Tear fluid proteome of children and adolescents with and without type 1 diabetes (Homo sapiens) (rows 1–222 of 1776)

Tears were collected on Schirmer strips placed inside the lower eyelid for five minutes from children and adolescents aged 6–17 years, some with type 1 diabetes of at least a year's duration and others healthy, age- and sex-matched. Proteins were extracted from the strips in an SDS buffer that also dissolves any cells caught on the paper, digested, and measured by label-free data-independent acquisition. This page pools all participants to describe what tear fluid in this age group contains.

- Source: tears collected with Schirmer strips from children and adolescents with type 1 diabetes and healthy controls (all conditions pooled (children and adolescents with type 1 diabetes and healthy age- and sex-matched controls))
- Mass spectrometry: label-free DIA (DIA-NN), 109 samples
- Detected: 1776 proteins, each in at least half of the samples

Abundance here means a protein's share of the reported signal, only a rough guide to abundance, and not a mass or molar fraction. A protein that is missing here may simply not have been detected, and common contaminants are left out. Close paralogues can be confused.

- LYZ Lysozyme C; 38%
- LTF Lactotransferrin; 15%
- IGHA1 Immunoglobulin heavy constant alpha 1; 7.3%
- SCGB1D1 Secretoglobin family 1D member 1; 4.9%
- IGLL5 Immunoglobulin lambda-like polypeptide 5; 3.3%
- IGLC2/IGLC3 Immunoglobulin lambda constant 2; 2.8%
- ALB Albumin; 2.5%
- PRR4 Proline-rich protein 4; 2.3%
- PIGR Polymeric immunoglobulin receptor; 2.2%
- SLPI Antileukoproteinase; 1.5%
- AZGP1 Zinc-alpha-2-glycoprotein; 1.1%
- SCGB2A1 Mammaglobin-B; 1%
- PLA2G2A Phospholipase A2, membrane associated; 0.97%
- S100A8 Protein S100-A8; 0.74%
- IGKC Immunoglobulin kappa constant; 0.53%
- S100A9 Protein S100-A9; 0.49%
- S100A4 Protein S100-A4; 0.43%
- DMBT1 Scavenger receptor cysteine-rich domain-containing protein DMBT1; 0.42%
- ANXA1 Annexin A1; 0.36%
- IGHA2 Immunoglobulin heavy constant alpha 2; 0.33%, found in 107 of 109
- JCHAIN Immunoglobulin J chain; 0.28%
- ENO1 Alpha-enolase; 0.28%
- ZG16B Pancreatic adenocarcinoma up-regulated factor; 0.25%
- OPRPN Opiorphin prepropeptide; 0.23%
- IGHM Immunoglobulin heavy constant mu; 0.22%
- ACTB/ACTG1 Actin, cytoplasmic 1; 0.19%
- ANXA2 Annexin A2; 0.19%
- S100A11 Protein S100-A11; 0.19%
- HSPB1 Heat shock protein beta-1; 0.17%
- TF Serotransferrin; 0.16%
- DEFA1/DEFA3 Neutrophil defensin 1; 0.16%
- IGKV3-20 Immunoglobulin kappa variable 3-20; 0.14%
- GAPDH Glyceraldehyde-3-phosphate dehydrogenase; 0.13%
- KRT19 Keratin, type I cytoskeletal 19; 0.13%
- TGM2 Protein-glutamine gamma-glutamyltransferase 2; 0.13%
- GSTP1 Glutathione S-transferase P; 0.13%
- IGKV4-1 Immunoglobulin kappa variable 4-1; 0.12%
- IGHV3-30/IGHV3-30-5 Immunoglobulin heavy variable 3-30; 0.12%
- CST3 Cystatin-C; 0.11%
- YWHAZ 14-3-3 protein zeta/delta; 0.11%
- IGKV3D-11/IGKV3-11 Immunoglobulin kappa variable 3D-11; 0.11%
- TPI1 Triosephosphate isomerase; 0.11%
- GSN Gelsolin; 0.11%
- IGHV4-34 Immunoglobulin heavy variable 4-34; 0.1%
- PKM Pyruvate kinase PKM; 0.098%
- MUC5AC Mucin-5AC; 0.096%
- IGKV1-5 Immunoglobulin kappa variable 1-5; 0.093%
- SERPINB1 Leukocyte elastase inhibitor; 0.09%
- IGHG2 Immunoglobulin heavy constant gamma 2; 0.089%
- CST4 Cystatin-S; 0.087%, found in 104 of 109
- PRDX1 Peroxiredoxin-1; 0.085%
- IGHV3-7 Immunoglobulin heavy variable 3-7; 0.083%
- ALDH1A1 Aldehyde dehydrogenase 1A1; 0.082%
- IGLC7/IGLL5 Immunoglobulin lambda constant 7; 0.082%
- IGKV2-24 Immunoglobulin kappa variable 2-24; 0.079%
- SFRP1 Secreted frizzled-related protein 1; 0.077%
- IGLV2-11/IGLV2-8 Immunoglobulin lambda variable 2-11; 0.076%, found in 103 of 109
- IGHG1 Immunoglobulin heavy constant gamma 1; 0.076%
- ADH1C Alcohol dehydrogenase 1C; 0.074%, found in 102 of 109
- IGHV5-51 Immunoglobulin heavy variable 5-51; 0.07%
- EEF1A1 Elongation factor 1-alpha 1; 0.068%
- PFN1 Profilin-1; 0.068%
- C3 Complement C3; 0.063%
- CLU Clusterin; 0.062%
- PEBP1 Phosphatidylethanolamine-binding protein 1; 0.06%
- ALDOA Fructose-bisphosphate aldolase A; 0.06%
- IGLV1-51 Immunoglobulin lambda variable 1-51; 0.058%
- LDHA L-lactate dehydrogenase A chain; 0.057%
- H4C1 Histone H4; 0.057%
- IGHV4-30-2/IGHV4-34/IGHV4-31 Immunoglobulin heavy variable 4-30-2; 0.056%
- MSLN Mesothelin; 0.055%
- LGALS3BP Galectin-3-binding protein; 0.055%
- S100A6 Protein S100-A6; 0.055%
- CXCL17 C-X-C motif chemokine 17; 0.054%
- IGHV1-69 Immunoglobulin heavy variable 1-69; 0.054%
- CFL1 Cofilin-1; 0.053%
- ALDH3A1 Aldehyde dehydrogenase, dimeric NADP-preferring; 0.052%
- LPO Lactoperoxidase; 0.048%
- FABP5 Fatty acid-binding protein 5; 0.046%
- CTSB Cathepsin B; 0.046%
- IGHV3OR16-12 Immunoglobulin heavy variable 3/OR16-12 (non-functional); 0.046%
- PPIA Peptidyl-prolyl cis-trans isomerase A; 0.046%
- H3-3A Histone H3.3; 0.045%, found in 108 of 109
- ASS1 Argininosuccinate synthase; 0.045%, found in 108 of 109
- LCN2 Neutrophil gelatinase-associated lipocalin; 0.044%
- H1-4/H1-3/H1-2 Histone H1.4; 0.043%
- IGLV1-47 Immunoglobulin lambda variable 1-47; 0.042%
- AGR2 Anterior gradient protein 2 homolog; 0.042%
- PGK1 Phosphoglycerate kinase 1; 0.042%
- HSPG2 Basement membrane-specific heparan sulfate proteoglycan core protein; 0.041%
- CP Ceruloplasmin; 0.041%
- SELENBP1 Methanethiol oxidase; 0.041%, found in 108 of 109
- IGLV7-46/IGLV7-43 Immunoglobulin lambda variable 7-46; 0.04%
- H2BC12/H2BC5/H2BC4/… Histone H2B type 1-K; 0.04%
- UBA52 Ubiquitin-ribosomal protein eL40 fusion protein; 0.039%
- YWHAB 14-3-3 protein beta/alpha; 0.038%
- TCN1 Transcobalamin-1; 0.037%
- IGLV3-19 Immunoglobulin lambda variable 3-19; 0.037%
- PGD 6-phosphogluconate dehydrogenase, decarboxylating; 0.036%
- B2M Beta-2-microglobulin; 0.036%
- HSPA1A/HSPA1B Heat shock 70 kDa protein 1A; 0.034%
- TSN Translin; 0.034%, found in 106 of 109
- PLTP Phospholipid transfer protein; 0.032%
- CDC5L Cell division cycle 5-like protein; 0.031%, found in 102 of 109
- HSPA6 Heat shock 70 kDa protein 6; 0.031%
- IGHG3 Immunoglobulin heavy constant gamma 3; 0.031%
- TUBA4A Tubulin alpha-4A chain; 0.03%
- IGHV6-1 Immunoglobulin heavy variable 6-1; 0.03%
- CLIC1 Chloride intracellular channel protein 1; 0.03%
- HSPA8 Heat shock cognate 71 kDa protein; 0.03%
- TXN Thioredoxin; 0.03%
- MDH1 Malate dehydrogenase, cytoplasmic; 0.03%
- IGHV3-74 Immunoglobulin heavy variable 3-74; 0.029%
- GSTO1 Glutathione S-transferase omega-1; 0.029%
- EZR Ezrin; 0.029%
- IL1RN Interleukin-1 receptor antagonist protein; 0.028%
- IGHV4-28 Immunoglobulin heavy variable 4-28; 0.028%
- CTSD Cathepsin D; 0.027%
- CAPN1 Calpain-1 catalytic subunit; 0.027%
- PDIA3 Protein disulfide-isomerase A3; 0.026%
- CNDP2 Cytosolic non-specific dipeptidase; 0.026%
- HP/HPR Haptoglobin; 0.026%
- APOD Apolipoprotein D; 0.025%
- KRT7 Keratin, type II cytoskeletal 7; 0.025%, found in 108 of 109
- SERPINA1 Alpha-1-antitrypsin; 0.025%
- PRDX6 Peroxiredoxin-6; 0.025%
- MYL12B/MYL12A Myosin regulatory light chain 12B; 0.024%
- A2M Alpha-2-macroglobulin; 0.023%
- SFN 14-3-3 protein sigma; 0.023%, found in 108 of 109
- LGALS3 Galectin-3; 0.023%
- SERPINA3 Alpha-1-antichymotrypsin; 0.023%
- HSP90AA1 Heat shock protein HSP 90-alpha; 0.023%
- YWHAE 14-3-3 protein epsilon; 0.021%
- IGLV3-21 Immunoglobulin lambda variable 3-21; 0.021%, found in 107 of 109
- AQP5 Aquaporin-5; 0.021%
- TUBB4B Tubulin beta-4B chain; 0.021%
- IGHV3-15 Immunoglobulin heavy variable 3-15; 0.021%
- GMDS GDP-mannose 4,6 dehydratase; 0.021%, found in 108 of 109
- RHOC/RHOA Rho-related GTP-binding protein RhoC; 0.021%
- PGAM1 Phosphoglycerate mutase 1; 0.021%
- ANXA11 Annexin A11; 0.02%
- GPI Glucose-6-phosphate isomerase; 0.02%
- IGHV3-35 Probable non-functional immunoglobulin heavy variable 3-35; 0.02%
- TIMP1 Metalloproteinase inhibitor 1; 0.02%
- CAP1 Adenylyl cyclase-associated protein 1; 0.02%
- EEF2 Elongation factor 2; 0.02%
- ANXA5 Annexin A5; 0.02%
- CSTB Cystatin-B; 0.02%
- SERPINC1 Antithrombin-III; 0.02%
- AKR1A1 Aldo-keto reductase family 1 member A1; 0.019%
- CHI3L2 Chitinase-3-like protein 2; 0.019%
- PRDX5 Peroxiredoxin-5, mitochondrial; 0.019%
- PRDX2 Peroxiredoxin-2; 0.019%
- FGB Fibrinogen beta chain; 0.019%
- IDH1 Isocitrate dehydrogenase [NADP] cytoplasmic; 0.019%
- IGHV3-72 Immunoglobulin heavy variable 3-72; 0.019%
- IGLV8-61 Immunoglobulin lambda variable 8-61; 0.018%, found in 104 of 109
- GSR Glutathione reductase, mitochondrial; 0.018%
- DNAJC3 DnaJ homolog subfamily C member 3; 0.018%
- CD55 Complement decay-accelerating factor; 0.018%
- H2AC21 Histone H2A type 2-B; 0.018%, found in 104 of 109
- NME1/NME2 Nucleoside diphosphate kinase A; 0.018%
- IGHG4 Immunoglobulin heavy constant gamma 4; 0.018%, found in 108 of 109
- KRT8 Keratin, type II cytoskeletal 8; 0.018%, found in 108 of 109
- CROCC Rootletin; 0.017%, found in 101 of 109
- GDI2 Rab GDP dissociation inhibitor beta; 0.017%
- PKD1 Polycystin-1; 0.017%, found in 104 of 109
- TAGLN2 Transgelin-2; 0.017%
- ARHGDIB Rho GDP-dissociation inhibitor 2; 0.017%, found in 108 of 109
- ADH7 All-trans-retinol dehydrogenase [NAD(+)] ADH7; 0.017%, found in 108 of 109
- CDH1 Cadherin-1; 0.017%
- CFB Complement factor B; 0.016%
- PEBP4 Phosphatidylethanolamine-binding protein 4; 0.016%, found in 106 of 109
- EEF1G Elongation factor 1-gamma; 0.016%, found in 108 of 109
- WDR1 WD repeat-containing protein 1; 0.016%, found in 108 of 109
- ELANE Neutrophil elastase; 0.016%, found in 106 of 109
- ARPC2 Actin-related protein 2/3 complex subunit 2; 0.015%
- PSMA1 Proteasome subunit alpha type-1; 0.015%
- HPX Hemopexin; 0.015%
- A0A0G2JRQ6 Ig-like domain-containing protein; 0.015%
- DSTN Destrin; 0.015%
- GLUL Glutamine synthetase; 0.014%
- MYH14 Myosin-14; 0.014%, found in 108 of 109
- RNASE4 Ribonuclease 4; 0.014%
- APOA1 Apolipoprotein A-I; 0.014%
- CHMP4B Charged multivesicular body protein 4b; 0.014%, found in 107 of 109
- CAPG Macrophage-capping protein; 0.014%
- RARRES1 Retinoic acid receptor responder protein 1; 0.014%
- NCCRP1 F-box only protein 50; 0.014%
- TALDO1 Transaldolase; 0.014%
- TKT Transketolase; 0.014%
- RAN GTP-binding nuclear protein Ran; 0.014%
- FGG Fibrinogen gamma chain; 0.014%
- NSF Vesicle-fusing ATPase; 0.013%, found in 108 of 109
- IGHV1OR15-1 Immunoglobulin heavy variable 1/OR15-1 (non-functional); 0.013%, found in 101 of 109
- NDRG2 Protein NDRG2; 0.013%, found in 108 of 109
- LAP3 Cytosol aminopeptidase; 0.013%, found in 108 of 109
- BLVRB Flavin reductase (NADPH); 0.013%, found in 107 of 109
- AMY2A/AMY1B/AMY1C/… Pancreatic alpha-amylase; 0.013%
- DKK4 Dickkopf-related protein 4; 0.013%
- ALDH1A3 Retinaldehyde dehydrogenase 3; 0.013%, found in 108 of 109
- PPL Periplakin; 0.013%, found in 108 of 109
- CAPZB F-actin-capping protein subunit beta; 0.013%
- FGA Fibrinogen alpha chain; 0.012%, found in 108 of 109
- AKR1C2/AKR1C1 Aldo-keto reductase family 1 member C2; 0.012%, found in 103 of 109
- DDX46 Probable ATP-dependent RNA helicase DDX46; 0.012%
- APOBEC3A DNA dC->dU-editing enzyme APOBEC-3A; 0.012%, found in 108 of 109
- MYH9 Myosin-9; 0.012%
- TUBB4A/TUBB/TUBB4B/… Tubulin beta-4A chain; 0.012%, found in 108 of 109
- IQGAP1 Ras GTPase-activating-like protein IQGAP1; 0.012%, found in 108 of 109
- RAC2/RAC1 Ras-related C3 botulinum toxin substrate 2; 0.012%
- IGLV1-40 Immunoglobulin lambda variable 1-40; 0.012%
- CBR1 Carbonyl reductase [NADPH] 1; 0.012%, found in 107 of 109
- ANXA4 Annexin A4; 0.012%
- ACTN4 Alpha-actinin-4; 0.012%
- PPIB Peptidyl-prolyl cis-trans isomerase B; 0.012%
- CRY1 Cryptochrome-1; 0.012%, found in 108 of 109
- ACTR3 Actin-related protein 3; 0.012%
- CST1 Cystatin-SN; 0.012%, found in 103 of 109
- LMNA Prelamin-A/C; 0.012%
- HSPA5 Endoplasmic reticulum chaperone BiP; 0.012%
- IGLV4-69 Immunoglobulin lambda variable 4-69; 0.011%, found in 86 of 109

The most abundant proteins are classic lacrimal gland secretions: lysozyme, lactotransferrin, proline-rich protein 4, secretoglobins and phospholipase A2, together with secretory IgA (IGHA1, J chain and the polymeric immunoglobulin receptor) that is carried across the gland epithelium. Serum proteins such as albumin and serotransferrin, and neutrophil proteins such as S100A8/A9 and defensins, also appear. Because the strip rests on the conjunctiva, cellular proteins such as keratin 19 and cytoplasmic actin are picked up as well, so the sample is tear film plus shed surface cells rather than pure fluid.